**NAE 16:1**

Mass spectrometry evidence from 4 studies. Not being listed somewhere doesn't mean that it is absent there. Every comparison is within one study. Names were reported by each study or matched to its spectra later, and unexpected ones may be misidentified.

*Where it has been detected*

• brain (Mus musculus) | 2 studies
• liver (Mus musculus) | 2 studies
• blood serum (Mus musculus) | 1 study
• lung (Mus musculus) | 1 study